## MMP1381 (Beta-lactamase-like:ATP/GTP-binding site motif A (P-loop)), Methanococcus maripaludis

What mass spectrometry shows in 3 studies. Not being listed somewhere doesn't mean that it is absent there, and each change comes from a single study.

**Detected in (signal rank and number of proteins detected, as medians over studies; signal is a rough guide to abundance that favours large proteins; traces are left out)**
- cultured cells: #480 of 730 (3 studies, 430 to 890)
- cultured cells (Methanococcus maripaludis with Desulfovibrio vulgaris): #1900 of 3000 (1 study)

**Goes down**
- syntrophic coculture of Methanococcus maripaludis and Desulfovibrio vulgaris | HR2 coculture sample 300 vs ancestral coculture | 6.9x (n=5)
- syntrophic coculture of Methanococcus maripaludis and Desulfovibrio vulgaris | HR2 coculture sample 1000 vs ancestral coculture | 5.6x (n=5)